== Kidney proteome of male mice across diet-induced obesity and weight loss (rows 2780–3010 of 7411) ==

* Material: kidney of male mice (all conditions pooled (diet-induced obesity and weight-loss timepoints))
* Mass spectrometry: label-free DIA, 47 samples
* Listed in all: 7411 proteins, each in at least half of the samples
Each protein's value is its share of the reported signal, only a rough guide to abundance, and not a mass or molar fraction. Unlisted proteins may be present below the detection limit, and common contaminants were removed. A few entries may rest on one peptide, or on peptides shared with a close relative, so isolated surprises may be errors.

* C2cd2l (Phospholipid transfer protein C2CD2L) — 30 ppm
* Slc25a33 (Solute carrier family 25 member 33) — 30 ppm
* Son (Protein SON) — 30 ppm
* Wdfy1 (WD repeat and FYVE domain-containing protein 1) — 29 ppm
* Shank3 (SH3 and multiple ankyrin repeat domains protein 3) — 29 ppm
* Tsr2 (Pre-rRNA-processing protein TSR2 homolog) — 29 ppm
* Sco1 (Protein SCO1 homolog, mitochondrial) — 29 ppm
* Pfdn6 (Prefoldin subunit 6) — 29 ppm
* Fcho2 (F-BAR domain only protein 2) — 29 ppm
* Pgm5 (Phosphoglucomutase-like protein 5) — 29 ppm
* Aip (AH receptor-interacting protein) — 29 ppm
* Marchf5 (E3 ubiquitin-protein ligase MARCHF5) — 29 ppm
* Lamtor2 (Ragulator complex protein LAMTOR2) — 29 ppm
* Ppp2r5a (Serine/threonine-protein phosphatase 2A 56 kDa regulatory subunit alpha isoform) — 29 ppm
* Fn3k (Fructosamine-3-kinase) — 29 ppm
* Cbx1 (Chromobox protein homolog 1) — 29 ppm
* Exoc1 (Exocyst complex component 1) — 29 ppm
* Rheb (GTP-binding protein Rheb) — 29 ppm
* Epn1 (Epsin-1) — 29 ppm
* Usp36 (Ubiquitin carboxyl-terminal hydrolase 36) — 29 ppm
* Mrpl54 (Large ribosomal subunit protein mL54) — 29 ppm
* Pde4a (3',5'-cyclic-AMP phosphodiesterase 4A) — 29 ppm
* Trappc6b (Trafficking protein particle complex subunit 6B) — 29 ppm
* Tmbim6 (Bax inhibitor 1) — 29 ppm
* Prkar1a (cAMP-dependent protein kinase type I-alpha regulatory subunit) — 29 ppm
* Eif2b4 (Translation initiation factor eIF2B subunit delta) — 29 ppm
* Tmem106b (Transmembrane protein 106B) — 29 ppm
* Pin4 (Peptidyl-prolyl cis-trans isomerase NIMA-interacting 4) — 29 ppm
* Rbpms (RNA-binding protein with multiple splicing) — 29 ppm
* Sdcbp (Syntenin-1) — 29 ppm
* Ubxn4 (UBX domain-containing protein 4) — 29 ppm
* Ubqln2 (Ubiquilin-2) — 29 ppm
* Ppp4c (Serine/threonine-protein phosphatase 4 catalytic subunit) — 29 ppm
* Nfu1 (NFU1 iron-sulfur cluster scaffold homolog, mitochondrial) — 29 ppm
* Lsm12 (Protein LSM12) — 29 ppm
* Cd200 (OX-2 membrane glycoprotein) — 29 ppm
* Tmem176a (Transmembrane protein 176A) — 29 ppm
* Pakap (PALM2-AKAP2 fusion protein) — 29 ppm
* Slc30a9 (Proton-coupled zinc antiporter SLC30A9, mitochondrial) — 29 ppm
* Mfn1 (Mitofusin-1) — 29 ppm
* Mpdz (Multiple PDZ domain protein) — 29 ppm
* Czib (CXXC motif containing zinc binding protein) — 29 ppm
* Slc27a1 (Long-chain fatty acid transport protein 1) — 29 ppm
* Chac2 (Putative glutathione-specific gamma-glutamylcyclotransferase 2) — 29 ppm
* Mia3 (Transport and Golgi organization protein 1 homolog) — 29 ppm
* Adck1 (AarF domain-containing protein kinase 1) — 29 ppm
* Tm9sf1 (Transmembrane 9 superfamily member 1) — 29 ppm
* Fancd2 (Fanconi anemia group D2 protein homolog) — 29 ppm
* Jagn1 (Protein jagunal homolog 1) — 29 ppm
* Ppm1g (Protein phosphatase 1G) — 29 ppm
* Exoc7 (Exocyst complex component 7) — 29 ppm
* Flii (Protein flightless-1 homolog) — 29 ppm
* Arhgef2 (Rho guanine nucleotide exchange factor 2) — 29 ppm
* Mfge8 (Lactadherin) — 29 ppm
* Icam2 (Intercellular adhesion molecule 2) — 29 ppm
* Hmga1 (High mobility group protein HMG-I/HMG-Y) — 29 ppm
* Bola2 (BolA-like protein 2) — 29 ppm
* Pnpla8 (Calcium-independent phospholipase A2-gamma) — 29 ppm
* Rps6ka4 (Ribosomal protein S6 kinase alpha-4) — 29 ppm
* Igfbp4 (Insulin-like growth factor-binding protein 4) — 29 ppm
* Plcb3 (1-phosphatidylinositol 4,5-bisphosphate phosphodiesterase beta-3) — 29 ppm
* Itpr3 (Inositol 1,4,5-trisphosphate-gated calcium channel ITPR3) — 29 ppm
* Q5EBG8 (Uncharacterized protein C1orf50 homolog) — 28 ppm
* Ttc21b (Tetratricopeptide repeat protein 21B) — 28 ppm
* Pex5 (Peroxisomal targeting signal 1 receptor) — 28 ppm
* Pdcd5 (Programmed cell death protein 5) — 28 ppm
* Mrps10 (Small ribosomal subunit protein uS10m) — 28 ppm
* Brk1 (Protein BRICK1) — 28 ppm
* Lzic (Protein LZIC) — 28 ppm
* Kcnj10 (ATP-sensitive inward rectifier potassium channel 10) — 28 ppm
* Cyrib (CYFIP-related Rac1 interactor B) — 28 ppm
* Pank1 (Pantothenate kinase 1) — 28 ppm
* Glyr1 (Cytokine-like nuclear factor N-PAC) — 28 ppm
* Ctbs (Di-N-acetylchitobiase) — 28 ppm
* Slc19a1 (Reduced folate transporter) — 28 ppm
* Abhd3 (Phospholipase ABHD3) — 28 ppm
* Fars2 (Phenylalanine--tRNA ligase, mitochondrial) — 28 ppm
* Acot7 (Cytosolic acyl coenzyme A thioester hydrolase) — 28 ppm
* Wasf2 (Actin-binding protein WASF2) — 28 ppm
* Dhrs11 (Dehydrogenase/reductase SDR family member 11) — 28 ppm
* Snx7 (Sorting nexin-7) — 28 ppm
* Cdh2 (Cadherin-2) — 28 ppm
* Cyfip2 (Cytoplasmic FMR1-interacting protein 2) — 28 ppm
* Actr10 (Actin-related protein 10) — 28 ppm
* Fabp1 (Fatty acid-binding protein, liver) — 28 ppm
* Ptdss2 (Phosphatidylserine synthase 2) — 28 ppm
* Smad2 (Mothers against decapentaplegic homolog 2) — 28 ppm
* Commd10 (COMM domain-containing protein 10) — 28 ppm
* Pard6b (Partitioning defective 6 homolog beta) — 28 ppm
* Prr16 (Protein Largen) — 28 ppm
* Ccdc93 (Coiled-coil domain-containing protein 93) — 28 ppm
* Abcb6 (ATP-binding cassette sub-family B member 6) — 28 ppm
* Slc16a10 (Monocarboxylate transporter 10) — 28 ppm
* Atp6ap1 (V-type proton ATPase subunit S1) — 28 ppm
* Wdr7 (WD repeat-containing protein 7) — 28 ppm
* Aoah (Acyloxyacyl hydrolase) — 28 ppm
* Mgat2 (Alpha-1,6-mannosyl-glycoprotein 2-beta-N-acetylglucosaminyltransferase) — 28 ppm
* Ttc19 (Tetratricopeptide repeat protein 19, mitochondrial) — 28 ppm
* Timmdc1 (Complex I assembly factor TIMMDC1, mitochondrial) — 28 ppm
* Papss1 (Bifunctional 3'-phosphoadenosine 5'-phosphosulfate synthase 1) — 28 ppm
* Mrps18c (Small ribosomal subunit protein bS18m) — 28 ppm
* Trmt10c (tRNA methyltransferase 10 homolog C) — 28 ppm
* S100a9 (Protein S100-A9) — 28 ppm
* P04945 (Ig kappa chain V-VI region NQ2-6.1) — 28 ppm, detected in 46 of 47
* Dr1 (Protein Dr1) — 28 ppm
* Tram1 (Translocating chain-associated membrane protein 1) — 28 ppm
* Nebl (LIM zinc-binding domain-containing Nebulette) — 28 ppm
* H2ax (Histone H2AX) — 28 ppm
* Bccip (BRCA2 and CDKN1A-interacting protein) — 28 ppm
* Exoc3 (Exocyst complex component 3) — 28 ppm
* Trpv4 (Transient receptor potential cation channel subfamily V member 4) — 28 ppm
* Faf1 (FAS-associated factor 1) — 28 ppm
* Slc35a3 (UDP-N-acetylglucosamine transporter) — 28 ppm
* Afmid (Kynurenine formamidase) — 28 ppm
* Supt16h (FACT complex subunit SPT16) — 28 ppm
* Pde12 (2',5'-phosphodiesterase 12) — 28 ppm
* Fn3krp (Ketosamine-3-kinase) — 28 ppm
* Thap4 (Peroxynitrite isomerase THAP4) — 28 ppm
* Pdlim1 (PDZ and LIM domain protein 1) — 28 ppm
* Aga (N(4)-(beta-N-acetylglucosaminyl)-L-asparaginase) — 27 ppm
* Ablim1 (Actin-binding LIM protein 1) — 27 ppm
* Slc51b (Organic solute transporter subunit beta) — 27 ppm
* Tma7 (Translation machinery-associated protein 7) — 27 ppm
* Tor1aip1 (Torsin-1A-interacting protein 1) — 27 ppm
* Card19 (Caspase recruitment domain-containing protein 19) — 27 ppm
* Pon3 (Serum paraoxonase/lactonase 3) — 27 ppm
* Fam136a (Protein FAM136A) — 27 ppm
* Git1 (ARF GTPase-activating protein GIT1) — 27 ppm
* Stat3 (Signal transducer and activator of transcription 3) — 27 ppm
* Hsd3b2 (3 beta-hydroxysteroid dehydrogenase/Delta 5-->4-isomerase type 2) — 27 ppm
* Polr2c (DNA-directed RNA polymerase II subunit RPB3) — 27 ppm
* Casp8 (Caspase-8) — 27 ppm
* Smg1 (Serine/threonine-protein kinase SMG1) — 27 ppm
* Cfap20dc (Protein CFAP20DC) — 27 ppm, detected in 33 of 47
* Gyg1 (Glycogenin-1) — 27 ppm
* Osbpl6 (Oxysterol-binding protein-related protein 6) — 27 ppm
* Bid (BH3-interacting domain death agonist) — 27 ppm
* Snta1 (Alpha-1-syntrophin) — 27 ppm
* Tmem102 (Transmembrane protein 102) — 27 ppm
* Exoc2 (Exocyst complex component 2) — 27 ppm
* Naa10 (N-alpha-acetyltransferase 10) — 27 ppm
* Ufl1 (E3 UFM1-protein ligase 1) — 27 ppm
* Hip1r (Huntingtin-interacting protein 1-related protein) — 27 ppm
* Tmem97 (Sigma intracellular receptor 2) — 27 ppm
* Smarca5 (SWI/SNF-related matrix-associated actin-dependent regulator of chromatin subfamily A member 5) — 27 ppm
* Gle1 (mRNA export factor GLE1) — 27 ppm
* Serpinf2 (Alpha-2-antiplasmin) — 27 ppm
* mt-Nd3 (NADH-ubiquinone oxidoreductase chain 3) — 27 ppm
* Prom2 (Prominin-2) — 27 ppm
* Znf22 (Zinc finger protein 22) — 27 ppm
* Dhx57 (Putative ATP-dependent RNA helicase DHX57) — 27 ppm, detected in 41 of 47
* Mapk14 (Mitogen-activated protein kinase 14) — 27 ppm
* C4b (Complement C4-B) — 27 ppm
* Mon2 (Protein MON2 homolog) — 27 ppm
* Gpm6b (Neuronal membrane glycoprotein M6-b) — 27 ppm
* Stam (Signal transducing adapter molecule 1) — 27 ppm
* Bpnt2 (Golgi-resident adenosine 3',5'-bisphosphate 3'-phosphatase) — 27 ppm
* Usp39 (Ubiquitin carboxyl-terminal hydrolase 39) — 27 ppm
* Ccny (Cyclin-Y) — 27 ppm
* Xrcc6 (X-ray repair cross-complementing protein 6) — 27 ppm
* Sptlc1 (Serine palmitoyltransferase 1) — 27 ppm
* Rab4b (Ras-related protein Rab-4B) — 27 ppm
* Smap2 (Stromal membrane-associated protein 2) — 27 ppm
* Pea15 (Astrocytic phosphoprotein PEA-15) — 27 ppm
* Lancl2 (LanC-like protein 2) — 27 ppm
* Sars2 (Serine--tRNA ligase, mitochondrial) — 27 ppm
* U2surp (U2 snRNP-associated SURP motif-containing protein) — 27 ppm
* Aspm (Abnormal spindle-like microcephaly-associated protein homolog) — 27 ppm, detected in 36 of 47
* Cul4b (Cullin-4B) — 27 ppm
* Scamp3 (Secretory carrier-associated membrane protein 3) — 27 ppm
* Dst (Dystonin) — 27 ppm
* Pigk (GPI-anchor transamidase) — 27 ppm
* Osbpl1a (Oxysterol-binding protein-related protein 1) — 27 ppm
* Uqcc2 (Ubiquinol-cytochrome c reductase complex assembly factor 2) — 27 ppm
* Cfb (Complement factor B) — 27 ppm
* Srsf10 (Serine/arginine-rich splicing factor 10) — 27 ppm
* Fam162a (Protein FAM162A) — 27 ppm
* Chmp1a (Charged multivesicular body protein 1a) — 27 ppm
* Tnpo3 (Transportin-3) — 27 ppm
* Gorasp2 (Golgi reassembly-stacking protein 2) — 27 ppm
* Seh1l (Nucleoporin SEH1) — 27 ppm
* Rab32 (Ras-related protein Rab-32) — 27 ppm
* Phldb2 (Pleckstrin homology-like domain family B member 2) — 27 ppm
* Vipas39 (Spermatogenesis-defective protein 39 homolog) — 27 ppm
* Mbd2 (Methyl-CpG-binding domain protein 2) — 27 ppm
* H2-T23 (H-2 class I histocompatibility antigen, D-37 alpha chain) — 26 ppm
* Selenof (Selenoprotein F) — 26 ppm
* Commd9 (COMM domain-containing protein 9) — 26 ppm
* Rhog (Rho-related GTP-binding protein RhoG) — 26 ppm
* Pecam1 (Platelet endothelial cell adhesion molecule) — 26 ppm
* Wdr77 (Methylosome protein WDR77) — 26 ppm
* Osgep (tRNA N6-adenosine threonylcarbamoyltransferase) — 26 ppm
* Lman2l (VIP36-like protein) — 26 ppm
* Pex6 (Peroxisomal ATPase PEX6) — 26 ppm
* Sap18 (Histone deacetylase complex subunit SAP18) — 26 ppm
* Osbpl10 (Oxysterol-binding protein-related protein 10) — 26 ppm
* Olfm4 (Olfactomedin-4) — 26 ppm
* Rexo2 (Oligoribonuclease, mitochondrial) — 26 ppm
* Reg3b (Regenerating islet-derived protein 3-beta) — 26 ppm
* Nmnat3 (Nicotinamide/nicotinic acid mononucleotide adenylyltransferase 3) — 26 ppm
* Cpsf3 (Cleavage and polyadenylation specificity factor subunit 3) — 26 ppm
* Ppp6c (Serine/threonine-protein phosphatase 6 catalytic subunit) — 26 ppm
* Sptlc2 (Serine palmitoyltransferase 2) — 26 ppm
* Igf1r (Insulin-like growth factor 1 receptor) — 26 ppm
* Nlrx1 (NLR family member X1) — 26 ppm
* Lrrc40 (Leucine-rich repeat-containing protein 40) — 26 ppm
* Slc25a40 (Mitochondrial glutathione transporter SLC25A40) — 26 ppm
* Ibtk (Inhibitor of Bruton tyrosine kinase) — 26 ppm
* Numb (Protein numb homolog) — 26 ppm
* Casp3 (Caspase-3) — 26 ppm
* Rps6ka3 (Ribosomal protein S6 kinase alpha-3) — 26 ppm
* Lpl (Lipoprotein lipase) — 26 ppm
* Srpra (Signal recognition particle receptor subunit alpha) — 26 ppm
* Cstf2t (Cleavage stimulation factor subunit 2 tau variant) — 26 ppm
* Bcat1 (Branched-chain-amino-acid aminotransferase, cytosolic) — 26 ppm
* Tom1 (Target of Myb1 membrane trafficking protein) — 26 ppm
* Ccdc6 (Coiled-coil domain-containing protein 6) — 26 ppm
* Lyn (Tyrosine-protein kinase Lyn) — 26 ppm
* Aars2 (Alanine--tRNA ligase, mitochondrial) — 26 ppm
* Vma21 (Vacuolar ATPase assembly integral membrane protein Vma21) — 26 ppm
* Aup1 (Lipid droplet-regulating VLDL assembly factor AUP1) — 26 ppm
* Map1lc3b (Microtubule-associated protein 1 light chain 3 beta) — 26 ppm
* Lgals9 (Galectin-9) — 26 ppm
* Washc5 (WASH complex subunit 5) — 26 ppm
* Ca14 (Carbonic anhydrase 14) — 26 ppm
* Dync1li2 (Cytoplasmic dynein 1 light intermediate chain 2) — 26 ppm
* Unc5b/Unc5a (Netrin receptor UNC5B) — 26 ppm, detected in 30 of 47
* App (Amyloid-beta precursor protein) — 26 ppm
* Nfib (Nuclear factor 1 B-type) — 26 ppm, detected in 44 of 47
* Psme4 (Proteasome activator complex subunit 4) — 26 ppm
* Slc12a9 (Solute carrier family 12 member 9) — 26 ppm